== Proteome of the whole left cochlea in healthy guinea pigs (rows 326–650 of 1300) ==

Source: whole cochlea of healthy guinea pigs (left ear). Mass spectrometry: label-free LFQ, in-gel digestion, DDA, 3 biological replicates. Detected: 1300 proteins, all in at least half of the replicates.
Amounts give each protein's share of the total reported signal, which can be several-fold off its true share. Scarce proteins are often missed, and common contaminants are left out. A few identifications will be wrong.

rank,gene,protein_name,abundance (ppm),detected_in
326,NDRG1,Protein NDRG1 (N-myc downstream-regulated gene 1 protein),200,3/3
327,ACLY,ATP-citrate synthase (EC 2.3.3.8) (ATP-citrate (pro-S-)-lyase) (Citrate cleavage enzyme),200,3/3
328,MAO-A,Amine oxidase (EC 1.4.3.-),200,3/3
329,NDUFS3,"NADH dehydrogenase [ubiquinone] iron-sulfur protein 3, mitochondrial (Complex I-30kD) (NADH-ubiquinone oxidoreductase 30 kDa subunit)",200,3/3
330,TPM4,Tropomyosin alpha-4 chain (Tropomyosin-4),200,3/3
331,Nsf,Vesicle-fusing ATPase (EC 3.6.4.6),200,3/3
332,ATP1B3,Sodium/potassium-transporting ATPase subunit beta-3,200,3/3
333,CP,Ceruloplasmin,200,3/3
334,LRRC59,Leucine rich repeat containing 59,200,3/3
335,MAPK1,Mitogen-activated protein kinase 1 (EC 2.7.11.24),190,3/3
336,CDC42,Cell division control protein 42 homolog (EC 3.6.5.2),190,3/3
337,PMP2,Myelin P2 protein,190,2/3
338,PAFAH1B3,1-alkyl-2-acetylglycerophosphocholine esterase (EC 3.1.1.47),190,3/3
339,ECHS1,"Enoyl-CoA hydratase, mitochondrial (EC 4.2.1.17) (EC 5.3.3.8) (Enoyl-CoA hydratase 1) (Short-chain enoyl-CoA hydratase)",190,3/3
340,HADHB,"Trifunctional enzyme subunit beta, mitochondrial (EC 2.3.1.155) (EC 2.3.1.16) (TP-beta)",190,3/3
341,COPA,Coatomer subunit alpha,190,3/3
342,PRDX4,thioredoxin-dependent peroxiredoxin (EC 1.11.1.24),190,3/3
343,EEF1G,Elongation factor 1-gamma (eEF-1B gamma),190,3/3
344,GFAP,Glial fibrillary acidic protein,190,3/3
345,H0VFG4,Heterogeneous nuclear ribonucleoprotein A1,190,3/3
346,ITGB1,Integrin beta,190,3/3
347,CAPNS1,Calpain small subunit 1,190,3/3
348,MYH14,Myosin heavy chain 14,190,3/3
349,Dld,Dihydrolipoyl dehydrogenase (EC 1.8.1.4),180,3/3
350,H0VGF4,AP complex subunit beta,180,3/3
351,CCT2,T-complex protein 1 subunit beta (CCT-beta),180,3/3
352,C1QB,Adiponectin A (Complement C1q B chain),180,3/3
353,EHD1,EH domain containing 1,180,3/3
354,MYL6B,Myosin light chain 6B,180,3/3
355,EPYC,Epiphycan,180,3/3
356,PFN1,Profilin,180,3/3
357,DBI,Acyl-CoA-binding protein,180,3/3
358,ACTR1A,Alpha-centractin,180,3/3
359,CCT8,T-complex protein 1 subunit theta (CCT-theta),180,3/3
360,CLIC4,Chloride intracellular channel protein,180,3/3
361,HYOU1,Hypoxia up-regulated protein 1,180,3/3
362,Pdcd6ip,Programmed cell death 6 interacting protein,180,3/3
363,LANCL1,Glutathione S-transferase LANCL1 (EC 2.5.1.18) (LanC-like protein 1),180,3/3
364,ACTN2,Actinin alpha 2,170,3/3
365,MT-CO2,Cytochrome c oxidase subunit 2,170,3/3
366,ALDH9A1,4-trimethylaminobutyraldehyde dehydrogenase (EC 1.2.1.3) (EC 1.2.1.47) (Aldehyde dehydrogenase family 9 member A1),170,3/3
367,ALDH6A1,methylmalonate-semialdehyde dehydrogenase (CoA acylating) (EC 1.2.1.27),170,3/3
368,DNM1,dynamin GTPase (EC 3.6.5.5),170,3/3
369,CLU,Clusterin,170,3/3
370,VAT1L,Vesicle amine transport 1 like,170,3/3
371,GNB2,G protein subunit beta 2,170,3/3
372,DDX17,RNA helicase (EC 3.6.4.13),170,3/3
373,CCT5,T-complex protein 1 subunit epsilon (CCT-epsilon),170,3/3
374,HIBCH,3-hydroxyisobutyryl-CoA hydrolase (HIB-CoA hydrolase) (HIBYL-CoA-H) (EC 3.1.2.4) (3-hydroxyisobutyryl-coenzyme A hydrolase),160,3/3
375,GSTO1,Glutathione S-transferase omega,160,3/3
376,RACK1,Small ribosomal subunit protein RACK1 (Guanine nucleotide-binding protein subunit beta-2-like 1),160,3/3
377,PADI2,Protein-arginine deiminase (EC 3.5.3.15),160,3/3
378,PSME2,Proteasome activator complex subunit 2 (Proteasome activator 28 subunit beta),160,3/3
379,COX5A,"Cytochrome c oxidase subunit 5A, mitochondrial (Cytochrome c oxidase polypeptide Va)",160,2/3
380,RAB6B,"RAB6B, member RAS oncogene family",150,2/3
381,PSME1,Proteasome activator complex subunit 1 (Proteasome activator 28 subunit alpha),150,3/3
382,PVALB,Parvalbumin alpha,150,2/3
383,ITIH1,Inter-alpha-trypsin inhibitor heavy chain H1,150,3/3
384,H0UYY9,"Keratin, type II cytoskeletal 8 (Cytokeratin-8) (Keratin-8) (Type-II keratin Kb8)",150,3/3
385,ENO3,Beta-enolase (EC 4.2.1.11) (2-phospho-D-glycerate hydro-lyase) (Enolase 3) (Muscle-specific enolase) (Skeletal muscle enolase),150,3/3
386,ISOC1,Isochorismatase domain-containing protein 1,150,3/3
387,FTH1,Ferritin,150,3/3
388,PCMT1,Protein-L-isoaspartate O-methyltransferase (EC 2.1.1.77),140,3/3
389,UCHL1,Ubiquitin carboxyl-terminal hydrolase (EC 3.4.19.12),140,2/3
390,HSPA4,Heat shock protein family A (Hsp70) member 4,140,3/3
391,ABHD14B,Putative protein-lysine deacylase ABHD14B (Alpha/beta hydrolase domain-containing protein 14B),140,3/3
392,IDH1,Isocitrate dehydrogenase,140,3/3
393,RPL4,Large ribosomal subunit protein uL4 (60S ribosomal protein L4),140,3/3
394,MIF,Macrophage migration inhibitory factor (EC 5.3.2.1) (EC 5.3.3.12) (L-dopachrome isomerase) (L-dopachrome tautomerase) (Phenylpyruvate tautomerase),140,2/3
395,Glud1,"Glutamate dehydrogenase 1, mitochondrial (EC 1.4.1.3)",140,3/3
396,OXCT1,Succinyl-CoA:3-ketoacid-coenzyme A transferase (EC 2.8.3.5),140,3/3
397,HSPA12A,Heat shock protein family A (Hsp70) member 12A,140,3/3
398,SERPINA6,Corticosteroid-binding globulin (Serpin A6) (Transcortin),140,3/3
399,ENPP1,Ectonucleotide pyrophosphatase/phosphodiesterase 1,140,3/3
400,LCP1,Lymphocyte cytosolic protein 1,140,3/3
401,Cct7,T-complex protein 1 subunit eta (TCP-1-eta) (CCT-eta),140,3/3
402,FETUB,Fetuin B,140,3/3
403,EEF1B2,Elongation factor 1-beta,140,3/3
404,FH,"Fumarate hydratase, mitochondrial (EC 4.2.1.2)",140,3/3
405,S100A1,Protein S100 (S100 calcium-binding protein),130,3/3
406,CCT4,T-complex protein 1 subunit delta,130,3/3
407,PTPA,Serine/threonine-protein phosphatase 2A activator (EC 5.2.1.8) (Phosphotyrosyl phosphatase activator),130,3/3
408,ACAT1,"Acetyl-CoA acetyltransferase, mitochondrial (EC 2.3.1.9) (Acetoacetyl-CoA thiolase)",130,3/3
409,DLAT,Acetyltransferase component of pyruvate dehydrogenase complex (EC 2.3.1.12),130,3/3
410,AGL,Glycogen debranching enzyme (EC 2.4.1.25) (EC 3.2.1.33) (Glycogen debrancher),130,3/3
411,PGD,"6-phosphogluconate dehydrogenase, decarboxylating (EC 1.1.1.44)",130,3/3
412,EPRS1,Glutamyl-prolyl-tRNA synthetase 1,130,3/3
413,SLC44A2,Choline transporter-like protein 2,130,3/3
414,CLIC1,Chloride intracellular channel protein,130,3/3
415,ACSF2,"Medium-chain acyl-CoA ligase ACSF2, mitochondrial (EC 6.2.1.2)",130,3/3
416,PCBP1,Poly(rC) binding protein 1,130,3/3
417,P22324,Alpha-1-antiproteinase F,130,3/3
418,UGP2,UTP--glucose-1-phosphate uridylyltransferase (EC 2.7.7.9),130,3/3
419,HNRNPU,Heterogeneous nuclear ribonucleoprotein U,130,3/3
420,CD109,CD109 molecule,130,3/3
421,ATIC,Bifunctional purine biosynthesis protein ATIC (EC 2.1.2.3) (EC 3.5.4.10) (AICAR transformylase/inosine monophosphate cyclohydrolase),130,3/3
422,LTF,Lactotransferrin,130,3/3
423,Q9JKM8,Ferritin,130,3/3
424,SUCLG1,Succinate--CoA ligase,130,3/3
425,DCTN1,Dynactin subunit 1,130,3/3
426,RAP1GDS1,Rap1 GTPase-GDP dissociation stimulator 1,130,3/3
427,STXBP1,Syntaxin-binding protein 1 (Protein unc-18 homolog 1) (Protein unc-18 homolog A),130,3/3
428,ATP5F1D,ATP synthase F1 subunit delta,130,3/3
429,PSMA6,Proteasome subunit alpha type,130,3/3
430,A0A286XJE0,Ig-like domain-containing protein,130,3/3
431,RPS5,Ribosomal protein S5,130,3/3
432,EEF1D,Elongation factor 1-delta,130,3/3
433,YWHAH,Tyrosine 3-monooxygenase/tryptophan 5-monooxygenase activation protein eta,130,3/3
434,BCAP31,B-cell receptor-associated protein (BCR-associated protein),120,3/3
435,TAGLN2,Transgelin,120,3/3
436,BCAM,Basal cell adhesion molecule (Lutheran blood group),120,3/3
437,NNT,proton-translocating NAD(P)(+) transhydrogenase (EC 7.1.1.1),120,3/3
438,DDB1,DNA damage-binding protein 1 (Damage-specific DNA-binding protein 1),120,3/3
439,COPB1,Coatomer subunit beta (Beta-coat protein),120,3/3
440,MTCH2,Mitochondrial carrier 2,120,3/3
441,PCBP2,Poly(rC) binding protein 2,120,3/3
442,GNAQ,Guanine nucleotide-binding protein G(q) subunit alpha (Guanine nucleotide-binding protein alpha-q),120,3/3
443,TECTA,Tectorin alpha,120,3/3
444,HNRNPD,Heterogeneous nuclear ribonucleoprotein D,120,3/3
445,KHSRP,KH-type splicing regulatory protein,120,3/3
446,CRIP2,Cysteine-rich protein 2,120,3/3
447,CAPN1,Calpain-1 catalytic subunit (EC 3.4.22.52) (Calcium-activated neutral proteinase 1) (Calpain mu-type) (Calpain-1 large subunit) (Micromolar-calpain),120,3/3
448,SEC23A,Protein transport protein SEC23,120,3/3
449,HPX,Hemopexin,110,3/3
450,GEMIN4,Gem nuclear organelle associated protein 4,110,3/3
451,AKR7L,Aldo-keto reductase family 7 like (gene/pseudogene),110,3/3
452,UGGT1,UDP-glucose glycoprotein glucosyltransferase 1,110,3/3
453,VAMP2,Vesicle-associated membrane protein 2 (Synaptobrevin-2),110,3/3
454,ITGB4,Integrin beta,110,3/3
455,XDH,Xanthine dehydrogenase/oxidase (EC 1.17.1.4) (EC 1.17.3.2),110,3/3
456,NIBAN2,Niban apoptosis regulator 2,110,3/3
457,A0A286XP28,Ethylmalonyl-CoA decarboxylase (EC 4.1.1.94) (Enoyl-CoA hydratase domain-containing protein 1) (Methylmalonyl-CoA decarboxylase),110,3/3
458,CALR,Calreticulin,110,3/3
459,POSTN,Periostin,110,3/3
460,ELAVL1,ELAV like RNA binding protein 1,110,3/3
461,DNM2,dynamin GTPase (EC 3.6.5.5),110,3/3
462,RPS3A,Small ribosomal subunit protein eS1,110,3/3
463,CBR3,Carbonyl reductase (NADPH) (EC 1.1.1.184),110,3/3
464,KIF5B,Kinesin-like protein,110,3/3
465,Atp5me,"ATP synthase subunit e, mitochondrial",110,2/3
466,AGT,Angiotensinogen (Serpin A8),110,3/3
467,IARS2,isoleucine--tRNA ligase (EC 6.1.1.5) (Isoleucyl-tRNA synthetase),110,3/3
468,ARPC4,Actin-related protein 2/3 complex subunit 4,110,2/3
469,DHX9,RNA helicase (EC 3.6.4.13) (DEAH box protein 9) (Nuclear DNA helicase II),110,3/3
470,SERPINF2,Serpin family F member 2,110,3/3
471,SLC4A11,Solute carrier family 4 member 11,110,3/3
472,SIRT5,"NAD-dependent protein deacylase sirtuin-5, mitochondrial (EC 2.3.1.-) (Regulatory protein SIR2 homolog 5) (SIR2-like protein 5)",110,3/3
473,EZR,Ezrin (Cytovillin) (Villin-2) (p81),100,3/3
474,GPD2,Glycerol-3-phosphate dehydrogenase (EC 1.1.5.3),100,3/3
475,ETFB,Electron transfer flavoprotein subunit beta (Beta-ETF),100,3/3
476,SCARB2,Scavenger receptor class B member 2,100,3/3
477,Hnrnph1,Heterogeneous nuclear ribonucleoprotein H1,100,3/3
478,CRYL1,L-gulonate 3-dehydrogenase (EC 1.1.1.45) (L-gulonate 3-dehydrogenase),100,3/3
479,SLC25A13,Solute carrier family 25 member 13,100,3/3
480,ARPC2,Arp2/3 complex 34 kDa subunit,100,3/3
481,BASP1,Brain abundant membrane attached signal protein 1,100,3/3
482,OCM,Oncomodulin,100,3/3
483,DDOST,Dolichyl-diphosphooligosaccharide--protein glycosyltransferase 48 kDa subunit (Oligosaccharyl transferase 48 kDa subunit),100,3/3
484,ACADL,"Long-chain specific acyl-CoA dehydrogenase, mitochondrial (EC 1.3.8.8)",100,3/3
485,Plg,Plasminogen (EC 3.4.21.7),100,3/3
486,SEPTIN11,Septin,100,3/3
487,LOC100733902,Sushi domain-containing protein,100,3/3
488,H0W5C1,Pyruvate dehydrogenase E1 component subunit alpha (EC 1.2.4.1),100,3/3
489,MYL11,Fast skeletal myosin light chain 2,100,2/3
490,Fkbp1a,peptidylprolyl isomerase (EC 5.2.1.8),99,3/3
491,APEX1,DNA-(apurinic or apyrimidinic site) endonuclease (EC 3.1.-.-),99,3/3
492,ACTR3,Actin-related protein 3 (Actin-like protein 3),98,3/3
493,Mtap,S-methyl-5'-thioadenosine phosphorylase (EC 2.4.2.28) (5'-methylthioadenosine phosphorylase) (MTA phosphorylase) (MTAP) (MTAPase),98,3/3
494,CANX,Calnexin,98,3/3
495,CFB,Complement factor B (EC 3.4.21.47) (C3/C5 convertase),98,3/3
496,RPL18,Ribosomal protein L18,98,3/3
497,LMAN1,"Lectin, mannose binding 1",98,3/3
498,A0A286XVN7,Small ribosomal subunit protein uS5 (40S ribosomal protein S2),97,3/3
499,LOC100723623,Annexin,96,3/3
500,GNAI1,Guanine nucleotide-binding protein G(i) subunit alpha-1,96,3/3
501,BPIFA1,BPI fold-containing family A member 1 (Palate lung and nasal epithelium clone protein),95,2/3
502,HNRNPAB,Heterogeneous nuclear ribonucleoprotein A/B,95,3/3
503,IMPA1,Inositol-1-monophosphatase (EC 3.1.3.25),95,3/3
504,HSPA2,Heat shock-related 70 kDa protein 2,94,3/3
505,CAB39,Calcium binding protein 39,93,3/3
506,TUFM,Elongation factor Tu,93,3/3
507,GNAS,GNAS complex locus,93,3/3
508,COX5B,"Cytochrome c oxidase subunit 5B, mitochondrial (Cytochrome c oxidase polypeptide Vb)",93,2/3
509,NDUFA10,"NADH dehydrogenase [ubiquinone] 1 alpha subcomplex subunit 10, mitochondrial",93,3/3
510,A0A286XYQ1,60S ribosomal protein L7a,93,3/3
511,CLEC3B,C-type lectin domain family 3 member B,93,3/3
512,PSMD7,"Proteasome 26S subunit, non-ATPase 7",93,3/3
513,ABAT,"4-aminobutyrate aminotransferase, mitochondrial",93,3/3
514,RPSA,Small ribosomal subunit protein uS2,92,3/3
515,STAT1,Signal transducer and activator of transcription,92,3/3
516,MYO6,Unconventional myosin-VI (Unconventional myosin-6),92,3/3
517,SDHB,"Succinate dehydrogenase [ubiquinone] iron-sulfur subunit, mitochondrial (EC 1.3.5.1)",91,3/3
518,PSMA2,Proteasome 20S subunit alpha 2,91,3/3
519,CTNNB1,Catenin beta-1 (Beta-catenin),90,3/3
520,MAOB,Amine oxidase [flavin-containing] B,90,3/3
521,PPP2CA,Serine/threonine-protein phosphatase (EC 3.1.3.16),89,3/3
522,Ddx3x,RNA helicase (EC 3.6.4.13),89,3/3
523,AOX1,Aldehyde oxidase 1,89,3/3
524,H0VS22,Myosin light polypeptide 6,88,2/3
525,RPL7,Large ribosomal subunit protein uL30 (60S ribosomal protein L7),88,3/3
526,AK3,"GTP:AMP phosphotransferase AK3, mitochondrial (EC 2.7.4.10) (Adenylate kinase 3) (AK 3) (Adenylate kinase 3 alpha-like 1)",88,3/3
527,COL11A1,Collagen type XI alpha 1 chain,88,3/3
528,FERMT2,Fermitin family member 2,87,3/3
529,HPRT1,Hypoxanthine phosphoribosyltransferase (EC 2.4.2.8),86,3/3
530,CTSB,Cathepsin B (EC 3.4.22.1),86,3/3
531,NCDN,Neurochondrin,86,3/3
532,PGM3,Phosphoacetylglucosamine mutase (PAGM) (EC 5.4.2.3) (Acetylglucosamine phosphomutase) (N-acetylglucosamine-phosphate mutase),85,3/3
533,MYH7,"Myosin-7 (Myosin heavy chain 7) (Myosin heavy chain slow isoform) (Myosin heavy chain, cardiac muscle beta isoform)",85,2/3
534,H0W953,40S ribosomal protein S4,85,3/3
535,PSMA1,Proteasome subunit alpha type,84,3/3
536,DES,Desmin,84,3/3
537,SPARC,SPARC (Osteonectin) (Secreted protein acidic and rich in cysteine),84,3/3
538,PSMD2,26S proteasome non-ATPase regulatory subunit 2,84,3/3
539,OTUB1,Ubiquitin thioesterase (EC 3.4.19.12),83,3/3
540,Sfpq,RRM domain-containing protein,82,3/3
541,Arpc1a,Actin-related protein 2/3 complex subunit,82,3/3
542,ATP2A2,Calcium-transporting ATPase (EC 7.2.2.10),81,3/3
543,ACTR2,Actin-related protein 2 (Actin-like protein 2),80,3/3
544,DDX39B,Spliceosome RNA helicase DDX39B (EC 3.6.4.13) (56 kDa U2AF65-associated protein) (DEAD box protein UAP56),79,3/3
545,LOC100715543,ATP-dependent RNA helicase (EC 3.6.4.13),78,3/3
546,NDUFB10,NADH dehydrogenase [ubiquinone] 1 beta subcomplex subunit 10 (Complex I-PDSW) (NADH-ubiquinone oxidoreductase PDSW subunit),78,3/3
547,GLO1,Lactoylglutathione lyase (EC 4.4.1.5) (Glyoxalase I),78,3/3
548,KYAT3,Kynurenine--oxoglutarate transaminase 3,78,3/3
549,PGAM2,Phosphoglycerate mutase (EC 5.4.2.11) (EC 5.4.2.4),78,3/3
550,GPD1L,Glycerol-3-phosphate dehydrogenase,78,3/3
551,PRKCSH,Glucosidase 2 subunit beta,78,3/3
552,EMILIN2,Elastin microfibril interfacer 2,77,3/3
553,LSS,Terpene cyclase/mutase family member (EC 5.4.99.-),77,3/3
554,UQCRFS1,"Cytochrome b-c1 complex subunit Rieske, mitochondrial (EC 7.1.1.8)",77,3/3
555,FARSA,Phenylalanine--tRNA ligase alpha subunit (EC 6.1.1.20) (Phenylalanyl-tRNA synthetase alpha subunit),77,3/3
556,LOC100725835,Histone H2A,77,2/3
557,FN1,Fibronectin,77,3/3
558,PFAS,phosphoribosylformylglycinamidine synthase (EC 6.3.5.3) (Formylglycinamide ribonucleotide amidotransferase) (Formylglycinamide ribotide amidotransferase),77,3/3
559,RAB10,Ras-related protein Rab-10,76,3/3
560,THOP1,Thimet oligopeptidase (EC 3.4.24.15),76,3/3
561,Atp5mf,"ATP synthase subunit f, mitochondrial (ATP synthase membrane subunit f)",76,2/3
562,ADAM10,Disintegrin and metalloproteinase domain-containing protein 10 (EC 3.4.24.81) (Kuzbanian protein homolog) (Mammalian disintegrin-metalloprotease),75,3/3
563,COPB2,Coatomer subunit beta',75,3/3
564,Ddt,D-dopachrome decarboxylase (EC 4.1.1.84),75,2/3
565,DPP3,Dipeptidyl peptidase 3 (EC 3.4.14.4) (Dipeptidyl aminopeptidase III) (Dipeptidyl peptidase III),75,3/3
566,SERPINB1,Serpin family B member 1,75,3/3
567,MTHFD1,"C-1-tetrahydrofolate synthase, cytoplasmic (EC 1.5.1.5) (EC 3.5.4.9) (EC 6.3.4.3)",74,3/3
568,FARSB,Phenylalanine--tRNA ligase beta subunit (EC 6.1.1.20),74,3/3
569,PSMA4,Proteasome subunit alpha type,74,3/3
570,A0A286XLU0,Small ribosomal subunit protein uS9 (40S ribosomal protein S16),74,2/3
571,SPTB,Spectrin beta chain,74,3/3
572,OMD,Osteomodulin,74,3/3
573,LOC100715002,"10 kDa heat shock protein, mitochondrial (10 kDa chaperonin) (Chaperonin 10)",73,2/3
574,H0VCN8,UBC core domain-containing protein,72,2/3
575,Ptgr1,Prostaglandin reductase 1,72,3/3
576,RPS7,40S ribosomal protein S7,72,3/3
577,ACADVL,"Very long-chain specific acyl-CoA dehydrogenase, mitochondrial (EC 1.3.8.9)",72,3/3
578,PPM1F,"Protein phosphatase, Mg2+/Mn2+ dependent 1F",72,3/3
579,SOD3,Superoxide dismutase,72,3/3
580,ALPL,Alkaline phosphatase (EC 3.1.3.1),71,3/3
581,BSG,Basigin (Ok blood group),71,3/3
582,Cst3,Cystatin C,71,2/3
583,PSMA7,Proteasome 20S subunit alpha 7,70,3/3
584,ACAN,Aggrecan core protein (Cartilage-specific proteoglycan core protein),70,3/3
585,CACNA2D1,Calcium voltage-gated channel auxiliary subunit alpha2delta 1,70,3/3
586,PFKL,ATP-dependent 6-phosphofructokinase (ATP-PFK) (Phosphofructokinase) (EC 2.7.1.11) (Phosphohexokinase),70,3/3
587,PSMA5,Proteasome subunit alpha type,70,3/3
588,TLN2,Talin 2,70,3/3
589,SEC22B,Vesicle-trafficking protein SEC22b (SEC22 vesicle-trafficking protein homolog B),69,3/3
590,COMT,Catechol O-methyltransferase (EC 2.1.1.6),69,3/3
591,RPL6,60S ribosomal protein L6,69,3/3
592,NUDT5,Nudix hydrolase 5,69,3/3
593,LOC100721277,ATP-dependent RNA helicase (EC 3.6.4.13),68,3/3
594,COX6A1,Cytochrome c oxidase subunit (Cytochrome c oxidase polypeptide VIa),68,2/3
595,LOC100730501,Lamin B2,68,3/3
596,HNRNPL,Heterogeneous nuclear ribonucleoprotein L,67,3/3
597,ATP2B1,Calcium-transporting ATPase (EC 7.2.2.10),67,3/3
598,BDH2,Dehydrogenase/reductase SDR family member 6,66,3/3
599,ADD1,Adducin 1,66,3/3
600,LOC100723118,NADP-dependent oxidoreductase domain-containing protein,66,3/3
601,RAC1,Ras-related C3 botulinum toxin substrate 1,66,3/3
602,AOC3,Amine oxidase (EC 1.4.3.-),65,3/3
603,NCAM1,Neural cell adhesion molecule 1,65,3/3
604,NDUFV2,"NADH dehydrogenase [ubiquinone] flavoprotein 2, mitochondrial (NADH-ubiquinone oxidoreductase 24 kDa subunit)",65,3/3
605,Fga,Fibrinogen alpha chain,65,3/3
606,VTN,Vitronectin,64,3/3
607,MGST3,Microsomal glutathione S-transferase 3,64,3/3
608,IVD,"Isovaleryl-CoA dehydrogenase, mitochondrial (EC 1.3.8.1) (EC 1.3.8.4) (Butyryl-CoA dehydrogenase)",64,3/3
609,NDUFS2,"NADH dehydrogenase [ubiquinone] iron-sulfur protein 2, mitochondrial (Complex I-49kD) (NADH-ubiquinone oxidoreductase 49 kDa subunit)",64,3/3
610,NDUFA6,NADH dehydrogenase [ubiquinone] 1 alpha subcomplex subunit 6,63,2/3
611,COL11A2,Collagen type XI alpha 2 chain,63,3/3
612,RAB2B,"RAB2B, member RAS oncogene family",63,3/3
613,A0A286XHW3,Guanine nucleotide-binding protein G(o) subunit alpha,63,3/3
614,NUMA1,Nuclear mitotic apparatus protein 1,63,3/3
615,CRMP1,Collapsin response mediator protein 1,63,3/3
616,C1QC,Complement C1q C chain,62,2/3
617,TNC,Tenascin C,61,3/3
618,SH3GL2,"SH3 domain containing GRB2 like 2, endophilin A1",61,3/3
619,SLC44A1,Choline transporter-like protein,61,3/3
620,Txn,Thioredoxin,61,2/3
621,HEBP2,Heme binding protein 2,61,3/3
622,MTARC2,Mitochondrial amidoxime reducing component 2 (Molybdenum cofactor sulfurase C-terminal domain-containing protein 2),61,3/3
623,MYBPC1,"Myosin binding protein C, slow type",60,2/3
624,NAXE,NAD(P)H-hydrate epimerase (EC 5.1.99.6) (Apolipoprotein A-I-binding protein) (AI-BP) (NAD(P)HX epimerase),60,3/3
625,EIF5A,Eukaryotic translation initiation factor 5A (eIF-5A),60,2/3
626,PSMB4,Proteasome subunit beta,60,3/3
627,NAPA,NSF attachment protein alpha,60,3/3
628,Dcxr,Dicarbonyl and L-xylulose reductase,60,3/3
629,RDX,Radixin,60,3/3
630,HIBADH,"3-hydroxyisobutyrate dehydrogenase, mitochondrial (EC 1.1.1.31)",59,3/3
631,AKAP12,A-kinase anchoring protein 12,58,3/3
632,FAM234A,Family with sequence similarity 234 member A,57,3/3
633,GBE1,"1,4-alpha-glucan branching enzyme 1",57,3/3
634,NDRG2,Protein NDRG2,57,3/3
635,NDUFA4,Cytochrome c oxidase subunit NDUFA4,57,3/3
636,RPL14,Large ribosomal subunit protein eL14 (60S ribosomal protein L14),57,3/3
637,LAMP1,Lysosomal associated membrane protein 1,57,3/3
638,SYPL1,Synaptophysin like 1,57,3/3
639,KRT19,"Keratin, type I cytoskeletal 19 (Cytokeratin-19) (Keratin-19)",57,3/3
640,ATL3,Atlastin GTPase 3,56,3/3
641,IQGAP2,IQ motif containing GTPase activating protein 2,56,3/3
642,ADH5,S-(hydroxymethyl)glutathione dehydrogenase (EC 1.1.1.284),56,3/3
643,PSMB2,Proteasome subunit beta,56,3/3
644,SNCA,Alpha-synuclein,56,2/3
645,CENPV,Centromere protein V,56,3/3
646,Dlst,"Dihydrolipoyllysine-residue succinyltransferase component of 2-oxoglutarate dehydrogenase complex, mitochondrial",56,3/3
647,ARL8A,ADP ribosylation factor like GTPase 8A,56,3/3
648,S100A9,Protein S100 (S100 calcium-binding protein),55,3/3
649,Atp6v1e1,ATPase H+ transporting V1 subunit E1,55,3/3
650,XPO1,Exportin 1,55,3/3